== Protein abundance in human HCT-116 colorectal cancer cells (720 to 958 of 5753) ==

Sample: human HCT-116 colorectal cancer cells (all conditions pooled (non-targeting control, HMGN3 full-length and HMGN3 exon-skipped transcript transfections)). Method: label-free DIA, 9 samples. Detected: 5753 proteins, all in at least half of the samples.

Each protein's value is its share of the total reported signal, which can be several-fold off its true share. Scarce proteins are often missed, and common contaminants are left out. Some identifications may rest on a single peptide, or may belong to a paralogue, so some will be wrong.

rank	gene	abundance (%)	found in
720	ACADVL	0.025	9/9
721	TMSB4X	0.025	9/9
722	RPLP0	0.025	9/9
723	SMARCA5	0.025	9/9
724	PSMD14	0.025	9/9
725	SH3BGRL3	0.025	9/9
726	EIF4G2	0.025	9/9
727	RHOA	0.025	9/9
728	UFD1	0.025	9/9
729	LARS1	0.025	9/9
730	JUP	0.025	9/9
731	DHCR24	0.025	9/9
732	MRPL54	0.024	9/9
733	RNPEP	0.024	9/9
734	RRP12	0.024	9/9
735	CLTB	0.024	9/9
736	UBE2M	0.024	9/9
737	ATP1B3	0.024	9/9
738	LMAN1	0.024	9/9
739	RRBP1	0.024	9/9
740	NSF	0.024	9/9
741	PAIP2	0.024	9/9
742	SCARB1	0.024	9/9
743	DIABLO	0.024	9/9
744	DCXR	0.024	9/9
745	PFDN6	0.024	9/9
746	Trypsin	0.024	9/9
747	PYGL	0.024	9/9
748	DDX18	0.024	9/9
749	HM13	0.024	9/9
750	VPS35	0.024	9/9
751	RAB11B	0.024	9/9
752	PRPF6	0.024	9/9
753	RNH1	0.023	9/9
754	EIF4A2	0.023	9/9
755	ACSL3	0.023	9/9
756	MPST	0.023	9/9
757	CRABP2	0.023	9/9
758	AFG3L2	0.023	9/9
759	CD2BP2	0.023	9/9
760	CDC5L	0.023	9/9
761	S100A14	0.023	9/9
762	PGRMC2	0.023	9/9
763	HNRNPUL1	0.023	9/9
764	SRRM1	0.023	9/9
765	CAPNS1	0.023	9/9
766	PSMD11	0.023	9/9
767	NAA15	0.023	9/9
768	DDX6	0.023	9/9
769	PSME1	0.023	9/9
770	DENR	0.023	9/9
771	LIMA1	0.023	9/9
772	COPG1	0.023	9/9
773	HMGB1	0.023	9/9
774	SNRNP200	0.023	9/9
775	VDAC3	0.023	9/9
776	PDAP1	0.023	9/9
777	PDLIM5	0.023	9/9
778	PLS3	0.023	9/9
779	SPTBN1	0.023	9/9
780	GDI1	0.023	9/9
781	RBBP7	0.023	9/9
782	TARDBP	0.023	9/9
783	TUT4	0.023	6/9
784	EDF1	0.022	9/9
785	NCLN	0.022	9/9
786	SPCS2	0.022	9/9
787	FUBP3	0.022	9/9
788	DR1	0.022	9/9
789	CTNND1	0.022	9/9
790	UBLCP1	0.022	9/9
791	DPM3	0.022	9/9
792	TUBA4A	0.022	9/9
793	LSM6	0.022	9/9
794	ACOT7	0.022	9/9
795	RTCB	0.022	9/9
796	MARS1	0.022	9/9
797	PDLIM7	0.022	9/9
798	XRN2	0.022	9/9
799	TWF1	0.022	9/9
800	RPS29	0.022	9/9
801	PABPC4	0.022	9/9
802	WDR17	0.022	8/9
803	ME1	0.022	9/9
804	ERH	0.022	9/9
805	COLGALT1	0.022	9/9
806	NENF	0.022	9/9
807	HSD17B12	0.022	9/9
808	PYCR2	0.022	9/9
809	SAFB	0.022	9/9
810	NAXE	0.022	9/9
811	CNBP	0.022	9/9
812	ASNS	0.022	9/9
813	IMPA1	0.022	9/9
814	UPF1	0.022	9/9
815	PPID	0.022	9/9
816	ERP44	0.022	9/9
817	ARCN1	0.022	9/9
818	HEXB	0.021	9/9
819	TRMT112	0.021	9/9
820	PNN	0.021	9/9
821	PSMD12	0.021	9/9
822	HARS1	0.021	9/9
823	RANGAP1	0.021	9/9
824	CNPY2	0.021	9/9
825	MAL2	0.021	9/9
826	ARGLU1	0.021	9/9
827	CNN2	0.021	9/9
828	PSMD13	0.021	9/9
829	HCFC1	0.021	9/9
830	PSMA5	0.021	9/9
831	MRPS28	0.021	9/9
832	UBL5	0.021	9/9
833	MRPS36	0.021	9/9
834	IER5	0.021	8/9
835	IPO5	0.021	9/9
836	BOP1	0.021	9/9
837	NDUFS1	0.021	9/9
838	ITGA3	0.021	9/9
839	TUBB	0.021	9/9
840	TUBB6	0.021	9/9
841	NOC2L	0.021	9/9
842	PSMD8	0.021	9/9
843	DCTPP1	0.021	9/9
844	NDUFS3	0.021	9/9
845	TMED2	0.021	9/9
846	MYCBP	0.021	9/9
847	SMARCB1	0.021	9/9
848	KIF5B	0.021	9/9
849	NSFL1C	0.021	9/9
850	MYOF	0.021	9/9
851	LMAN2	0.021	9/9
852	AIFM1	0.021	9/9
853	GLOD4	0.021	9/9
854	ECI1	0.021	9/9
855	CDCP1	0.021	9/9
856	SARS1	0.021	9/9
857	UBA2	0.021	9/9
858	BCCIP	0.021	9/9
859	UQCRH	0.02	9/9
860	CCDC86	0.02	9/9
861	MOGS	0.02	9/9
862	PSMD6	0.02	9/9
863	STX7	0.02	9/9
864	GSS	0.02	9/9
865	IMUP	0.02	9/9
866	NPC2	0.02	9/9
867	GNL3	0.02	9/9
868	PLPBP	0.02	9/9
869	LSM7	0.02	9/9
870	PPP1CA	0.02	9/9
871	CAD	0.02	9/9
872	MESD	0.02	9/9
873	IMP4	0.02	9/9
874	POLR2F	0.02	9/9
875	CORO1C	0.02	9/9
876	BRIX1	0.02	9/9
877	TMEM43	0.02	9/9
878	KRR1	0.02	9/9
879	ASPH	0.02	9/9
880	ELOC	0.02	9/9
881	PSMD7	0.02	9/9
882	RAB21	0.02	9/9
883	PHF5A	0.02	9/9
884	TSPO	0.02	9/9
885	GCN1	0.02	9/9
886	TIMM44	0.02	9/9
887	NDUFB11	0.02	9/9
888	GORASP2	0.02	9/9
889	EIF4E	0.02	9/9
890	NUMA1	0.02	9/9
891	COX17	0.02	7/9
892	MAT2B	0.02	9/9
893	SUCLA2	0.02	9/9
894	TXNRD1	0.02	9/9
895	MISP	0.02	9/9
896	RPL37A	0.02	9/9
897	ANXA4	0.02	9/9
898	SF3A2	0.02	9/9
899	BAG2	0.019	9/9
900	CAST	0.019	9/9
901	PSIP1	0.019	9/9
902	TCERG1	0.019	9/9
903	H3-3B	0.019	9/9
904	CTNNB1	0.019	9/9
905	CPT1A	0.019	9/9
906	NAA50	0.019	9/9
907	DPM1	0.019	9/9
908	WDR36	0.019	9/9
909	NUCB1	0.019	9/9
910	PRMT1	0.019	9/9
911	FDX1	0.019	9/9
912	CHD4	0.019	9/9
913	TOMM5	0.019	9/9
914	WDR3	0.019	9/9
915	NSUN2	0.019	9/9
916	MYDGF	0.019	9/9
917	CAPZA2	0.019	9/9
918	TSPAN3	0.019	9/9
919	AK3	0.019	9/9
920	FDFT1	0.019	9/9
921	BTF3L4	0.019	9/9
922	IDH1	0.019	9/9
923	TES	0.019	9/9
924	SF3A1	0.019	9/9
925	PAK2	0.019	9/9
926	SRSF11	0.019	9/9
927	CIAPIN1	0.019	9/9
928	MRPL38	0.019	9/9
929	CLPP	0.019	9/9
930	PGLS	0.019	9/9
931	CPSF7	0.019	9/9
932	P4HA1	0.019	9/9
933	DDX23	0.019	9/9
934	TOMM22	0.019	9/9
935	TOMM40	0.019	9/9
936	BYSL	0.019	9/9
937	TPR	0.019	9/9
938	TOMM34	0.019	9/9
939	DNAJA3	0.019	9/9
940	ETHE1	0.019	9/9
941	TSN	0.019	9/9
942	ANXA6	0.019	9/9
943	DNAH9	0.019	9/9
944	LTA4H	0.019	9/9
945	DSP	0.019	9/9
946	PSMA3	0.019	9/9
947	U2AF2	0.019	9/9
948	C11orf98	0.019	9/9
949	DNAJC3	0.019	9/9
950	VPS29	0.018	9/9
951	CYB5R3	0.018	9/9
952	GET3	0.018	9/9
953	RPN2	0.018	9/9
954	RRM2	0.018	9/9
955	EIF5	0.018	9/9
956	ANXA7	0.018	9/9
957	DFFA	0.018	9/9
958	PPIL1	0.018	9/9